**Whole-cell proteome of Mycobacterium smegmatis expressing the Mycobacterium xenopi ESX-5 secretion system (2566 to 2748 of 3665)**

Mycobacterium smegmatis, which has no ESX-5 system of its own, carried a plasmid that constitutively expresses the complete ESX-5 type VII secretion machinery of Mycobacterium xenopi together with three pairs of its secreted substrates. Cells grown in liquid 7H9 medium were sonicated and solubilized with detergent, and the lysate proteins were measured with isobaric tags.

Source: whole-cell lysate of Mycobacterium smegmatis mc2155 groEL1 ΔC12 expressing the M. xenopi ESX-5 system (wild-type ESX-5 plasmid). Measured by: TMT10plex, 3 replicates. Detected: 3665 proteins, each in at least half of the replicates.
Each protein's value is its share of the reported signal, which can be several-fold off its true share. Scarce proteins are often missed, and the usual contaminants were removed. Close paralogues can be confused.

| Gene name | Protein name | Abundance (ppm) | Detected in |
| --- | --- | --- | --- |
| MSMEG_6817 | RNA polymerase sigma factor, sigma-70 family protein | 52 | 3/3 |
| MSMEG_5083 | DivIVA domain-containing protein | 52 | 3/3 |
| MSMEG_2439 | LppW protein | 51 | 3/3 |
| MSMEG_4357 | ABC transporter, ATP-binding protein | 51 | 3/3 |
| MSMEG_3652 | CDP-diacylglycerol-glycerol-3-phosphate | 51 | 3/3 |
| MSMEG_4372 | Capreomycidine hydroxylase | 51 | 3/3 |
| MSMEG_3659 | TetR-family protein transcriptional regulator | 51 | 3/3 |
| MSMEG_2584 | Penicillin-binding protein, putative | 51 | 3/3 |
| MSMEG_1417 | Glyoxalase family protein | 51 | 3/3 |
| murQ | N-acetylmuramic acid 6-phosphate etherase | 51 | 3/3 |
| MSMEG_4337 | Beta-lactamase | 51 | 3/3 |
| MSMEG_2925 | Permease membrane component | 51 | 3/3 |
| MSMEG_5554 | Antar domain protein | 51 | 3/3 |
| MSMEG_1738 | Probable conserved transmembrane protein | 51 | 3/3 |
| MSMEG_0285 | Transcriptional regulator TetR family protein | 51 | 3/3 |
| folP | Dihydropteroate synthase | 51 | 3/3 |
| MSMEG_4728 | Condensation domain protein | 51 | 2/3 |
| MSMEG_2978 | ABC transporter ATP-binding protein | 50 | 3/3 |
| MSMEG_1289 | HTH cro/C1-type domain-containing protein | 50 | 3/3 |
| MSMEG_2688 | Antibiotic biosynthesis monooxygenase domain protein | 50 | 3/3 |
| MSMEG_3845 | UPF0235 protein MSMEG_3845 | 50 | 3/3 |
| hutF | Formiminoglutamate deiminase | 50 | 3/3 |
| MSMEG_2106 | Putative transcriptional regulator | 50 | 3/3 |
| MSMEG_6753 | Oxidoreductase, short chain dehydrogenase/reductase family protein | 50 | 3/3 |
| MSMEG_6521 | Sulfate/thiosulfate import ATP-binding protein CysA 2 | 50 | 3/3 |
| MSMEG_5964 | Glycosyl transferase, group 1, putative | 50 | 3/3 |
| MSMEG_6693 | Glutamine synthetase III | 50 | 3/3 |
| MSMEG_0129 | Cyclase/dehydrase family protein | 50 | 3/3 |
| MSMEG_3970 | Glutamyl-tRNA(Gln) amidotransferase subunit A | 50 | 3/3 |
| hypA | Hydrogenase maturation factor HypA | 50 | 3/3 |
| MSMEG_3396 | Transcriptional regulator, IclR family protein | 49 | 3/3 |
| MSMEG_5373 | Nitrilase 2 | 49 | 3/3 |
| MSMEG_3091 | Ribose transport ATP-binding protein RbsA | 49 | 3/3 |
| thpD | Ectoine hydroxylase | 49 | 3/3 |
| mscL | Large-conductance mechanosensitive channel | 49 | 3/3 |
| MSMEG_5792 | Peroxynitrite isomerase 2 | 49 | 3/3 |
| MSMEG_2043 | Transcriptional regulator, TetR family protein | 49 | 3/3 |
| MSMEG_3406 | Putative transcriptional regulator, TetR family protein | 49 | 2/3 |
| MSMEG_4732 | Glycosyl transferase, group 2 family protein, putative | 49 | 2/3 |
| MSMEG_5306 | Transcriptional regulatory protein | 49 | 3/3 |
| MSMEG_5825 | Na+/H+ antiporter | 49 | 3/3 |
| MSMEG_3328 | Uncharacterized protein | 49 | 3/3 |
| MSMEG_4628 | Integral membrane protein | 49 | 3/3 |
| MSMEG_6240 | VWA containing CoxE-like protein | 49 | 3/3 |
| MSMEG_2211 | DNA-binding protein | 48 | 3/3 |
| MSMEG_0608 | Glyoxalase family protein | 48 | 3/3 |
| MSMEG_1921 | UPF0225 protein MSMEG_1921 | 48 | 3/3 |
| gmk | Guanylate kinase | 48 | 3/3 |
| galK | Galactokinase | 48 | 3/3 |
| MSMEG_4174 | Transcriptional regulator, IclR family protein | 48 | 3/3 |
| MSMEG_3907 | RecB family protein exonuclease | 48 | 3/3 |
| MSMEG_6616 | S-(Hydroxymethyl)glutathione dehydrogenase | 48 | 3/3 |
| MSMEG_1195 | Agglutinin receptor | 48 | 3/3 |
| MSMEG_3343 | Uncharacterized protein | 48 | 3/3 |
| hmgA | Homogentisate 1,2-dioxygenase | 48 | 2/3 |
| MSMEG_0093 | Putative S-adenosyl-L-methionine-dependent methyltransferase MSMEG_0093 | 48 | 3/3 |
| MSMEG_0435 | Allophanate hydrolase subunit 2 | 48 | 3/3 |
| MSMEG_0018 | ABC transporter, permease/ATP-binding protein | 47 | 3/3 |
| MSMEG_0482 | Dihydroxy-acid dehydratase | 47 | 2/3 |
| MSMEG_0118 | Zinc finger CGNR domain-containing protein | 47 | 3/3 |
| MSMEG_2470 | Acyl-CoA thioesterase | 47 | 3/3 |
| MSMEG_2693 | Competence-damaged protein | 47 | 3/3 |
| MSMEG_2469 | AMP-dependent synthetase and ligase | 47 | 2/3 |
| MSMEG_4714 | MoaC domain protein | 47 | 3/3 |
| MSMEG_5243 | Helix-turn-helix motif | 47 | 2/3 |
| MSMEG_6508 | MarR-family protein transcriptional regulator | 47 | 3/3 |
| MSMEG_5877 | Uncharacterized protein | 47 | 3/3 |
| MSMEG_6196 | Gaba permease | 47 | 3/3 |
| MSMEG_1355 | Transcriptional regulator, TetR family protein | 47 | 3/3 |
| MSMEG_4126 | Hydrolase, isochorismatase family protein | 47 | 3/3 |
| MSMEG_6049 | Secreted protein | 47 | 3/3 |
| MSMEG_3347 | Nitrilase/cyanide hydratase and apolipoprotein N-acyltransferase | 47 | 3/3 |
| MSMEG_6033 | PE-PGRS family protein | 47 | 3/3 |
| msrA | Peptide methionine sulfoxide reductase MsrA | 47 | 3/3 |
| purN | Phosphoribosylglycinamide formyltransferase | 47 | 3/3 |
| MSMEG_0993 | Histidine kinase | 47 | 3/3 |
| tag | DNA-3-methyladenine glycosylase I | 47 | 3/3 |
| MSMEG_2481 | DUF3500 domain-containing protein | 47 | 3/3 |
| MSMEG_4468 | Bacterial extracellular solute-binding protein UspC | 46 | 3/3 |
| MSMEG_5346 | TetR-family protein transcriptional regulator | 46 | 3/3 |
| MSMEG_1305 | TetR family protein regulatory protein | 46 | 3/3 |
| MSMEG_4289 | Amidohydrolase | 46 | 3/3 |
| cynT | Carbonic anhydrase | 46 | 3/3 |
| MSMEG_2369 | LppZ protein | 46 | 3/3 |
| MSMEG_4998 | Hydrolase, alpha/beta fold family protein | 46 | 3/3 |
| MSMEG_1924 | N-acetyltransferase Ats1 | 46 | 3/3 |
| MSMEG_4241 | Possible conserved integral membrane protein | 46 | 3/3 |
| selD | Selenide, water dikinase | 46 | 2/3 |
| MSMEG_6411 | Uncharacterized protein | 46 | 3/3 |
| MSMEG_0684 | Aldehyde oxidase and xanthine dehydrogenase, molybdopterin binding | 46 | 3/3 |
| MSMEG_0138 | Virulence factor Mce family protein | 46 | 3/3 |
| mfpA | Pentapeptide repeat protein MfpA | 46 | 3/3 |
| MSMEG_4431 | Putative regulatory protein | 46 | 3/3 |
| mce | Methylmalonyl-CoA epimerase | 46 | 3/3 |
| lipP | Carboxylesterase, putative | 46 | 3/3 |
| MSMEG_6597 | Hydrolase of the alpha/beta superfamily protein | 46 | 3/3 |
| MSMEG_2646 | Mini-circle putative transposase for | 46 | 3/3 |
| MSMEG_5664 | Peptidyl-prolyl cis-trans isomerase | 46 | 3/3 |
| MSMEG_4067 | Zinc-containing alcohol dehydrogenase superfamily protein | 46 | 2/3 |
| MSMEG_1494 | Transcriptional regulatory protein DegU | 46 | 3/3 |
| MSMEG_6537 | Transcriptional regulator, TetR family protein | 46 | 3/3 |
| MSMEG_6008 | Acetyl-CoA acetyltransferase | 46 | 3/3 |
| MSMEG_5924 | Lipoprotein LpqN | 46 | 3/3 |
| yajC | Preprotein translocase, YajC subunit | 46 | 3/3 |
| MSMEG_3279 | Polyamine ABC transporter permease protein | 45 | 3/3 |
| MSMEG_3705 | MFS-type efflux pump MSMEG_3705 | 45 | 3/3 |
| MSMEG_6046 | Cation ABC transporter, ATP-binding protein, putative | 45 | 3/3 |
| MSMEG_6497 | Peptidase C39-like domain-containing protein | 45 | 3/3 |
| MSMEG_3837 | Threonine/serine exporter-like N-terminal domain-containing protein | 45 | 3/3 |
| MSMEG_0231 | Thiamine-binding protein domain-containing protein | 45 | 3/3 |
| rsmG | Ribosomal RNA small subunit methyltransferase G | 45 | 3/3 |
| MSMEG_6062 | Fe uptake system permease | 45 | 3/3 |
| MSMEG_3583 | Monooxygenase | 45 | 2/3 |
| MSMEG_2465 | Adenine deaminase | 45 | 3/3 |
| MSMEG_3784 | Transcriptional regulator, IclR family protein | 45 | 3/3 |
| MSMEG_1292 | FAD binding domain in molybdopterin dehydrogenase protein | 45 | 3/3 |
| MSMEG_5537 | Conserved integral membrane protein | 45 | 3/3 |
| MSMEG_6902 | Putative membrane protein | 45 | 3/3 |
| MSMEG_1331 | Enoyl-CoA hydratase | 45 | 3/3 |
| MSMEG_0532 | Transcriptional regulator, TetR family protein | 45 | 3/3 |
| MSMEG_0729 | Uncharacterized protein | 45 | 3/3 |
| MSMEG_0612 | Transcriptional regulator, TetR family protein | 45 | 3/3 |
| MSMEG_0257 | Acyl-CoA synthase | 45 | 3/3 |
| MSMEG_6542 | B12 binding domain protein | 45 | 3/3 |
| MSMEG_5029 | Alkanal monooxygenase alpha chain | 45 | 3/3 |
| MSMEG_1027 | Luciferase-like domain-containing protein | 45 | 3/3 |
| MSMEG_5158 | Sensor histidine kinase | 45 | 3/3 |
| MSMEG_6584 | Acyl-CoA dehydrogenase | 45 | 3/3 |
| MSMEG_5559 | Metabolite/sugar transport protein | 45 | 3/3 |
| MSMEG_5045 | D-2-hydroxyglutarate dehydrogenase | 44 | 3/3 |
| MSMEG_4739 | Methyltransferase | 44 | 3/3 |
| MSMEG_2809 | Polyketide cyclase / dehydrase and lipid transport | 44 | 3/3 |
| MSMEG_4053 | Transcriptional regulatory protein | 44 | 3/3 |
| MSMEG_6590 | SnoaL-like domain-containing protein | 44 | 3/3 |
| MSMEG_5477 | 2-hydroxy-3-oxopropionate reductase | 44 | 3/3 |
| MSMEG_1410 | Carveol dehydrogenase | 44 | 3/3 |
| MSMEG_4970 | Adhesin domain-containing protein | 44 | 3/3 |
| MSMEG_3780 | Adenylate and Guanylate cyclase catalytic domain protein | 44 | 3/3 |
| MSMEG_6642 | Caib/baif family protein | 44 | 3/3 |
| MSMEG_6140 | Membrane protein | 44 | 3/3 |
| MSMEG_1078 | Hydrolase | 44 | 3/3 |
| MSMEG_4517 | TetR-type transcriptional regulator of sulfur metabolism | 44 | 2/3 |
| MSMEG_4316 | Methylated-DNA--protein-cysteine methyltransferase | 44 | 2/3 |
| MSMEG_3580 | Antigen 85-C | 44 | 3/3 |
| MSMEG_3972 | Transcriptional regulator, LysR family protein | 44 | 3/3 |
| MSMEG_5304 | Two-component sensor kinase | 44 | 3/3 |
| MSMEG_5400 | Dehydrogenase | 44 | 3/3 |
| xerC | Tyrosine recombinase XerC | 44 | 3/3 |
| MSMEG_5567 | Transcriptional regulator, TetR family protein | 44 | 3/3 |
| MSMEG_3360 | Transcriptional regulator, putative | 44 | 3/3 |
| MSMEG_0672 | GAF domain-containing protein | 44 | 3/3 |
| MSMEG_4888 | Periplasmic binding proteins and sugar binding domain of the LacI family protein, putative | 44 | 3/3 |
| MSMEG_0944 | DNA binding domain, excisionase family protein | 44 | 3/3 |
| MSMEG_3676 | Phenoxybenzoate dioxygenase beta subunit | 43 | 3/3 |
| MSMEG_3229 | DUF4190 domain-containing protein | 43 | 3/3 |
| speB | Agmatinase | 43 | 3/3 |
| MSMEG_5762 | Zinc-binding oxidoreductase | 43 | 3/3 |
| MSMEG_5597 | Transcriptional regulator, TetR family protein | 43 | 3/3 |
| MSMEG_0535 | GntR-family protein transcriptional regulator | 43 | 3/3 |
| MSMEG_5285 | Phospholipase, patatin family protein | 43 | 3/3 |
| MSMEG_2343 | Methylesterase | 43 | 3/3 |
| MSMEG_0269 | 3-oxoacyl-[acyl-carrier-protein] reductase | 43 | 3/3 |
| tadA | tRNA-specific adenosine deaminase | 43 | 3/3 |
| MSMEG_3961 | Transcriptional regulator | 43 | 3/3 |
| MSMEG_4679 | Mycobacterium membrane protein | 43 | 3/3 |
| MSMEG_5041 | Probable acyltransferase | 43 | 3/3 |
| MSMEG_2477 | Cyclopentanol dehydrogenase | 43 | 3/3 |
| MSMEG_0561 | Putative TetR family protein receptor protein | 43 | 3/3 |
| MSMEG_2669 | Hydrolase | 43 | 3/3 |
| MSMEG_4330 | Short chain dehydrogenase | 43 | 3/3 |
| MSMEG_5238 | DUF4245 domain-containing protein | 42 | 3/3 |
| aspA | Aspartate ammonia-lyase | 42 | 3/3 |
| ltaE | L-threonine aldolase, low-specificity | 42 | 3/3 |
| MSMEG_0366 | Uncharacterized protein | 42 | 3/3 |
| MSMEG_0604 | Glyoxylate reductase | 42 | 3/3 |
| MSMEG_4539 | Alkanesulfonate monooxygenase | 42 | 3/3 |
| MSMEG_1964 | Mitomycin radical oxidase | 42 | 2/3 |
| MSMEG_0738 | Uncharacterized protein | 42 | 3/3 |
| derI1 | D-erythrulose-4-phosphate isomerase 1 | 42 | 3/3 |
| MSMEG_0315 | Probable conserved transmembrane protein | 42 | 3/3 |
| MSMEG_1380 | Transcriptional regulator | 42 | 3/3 |
| MSMEG_1446 | NTP pyrophosphohydrolase | 42 | 3/3 |
| MSMEG_6576 | Pyridoxamine 5'-phosphate oxidase family protein | 42 | 3/3 |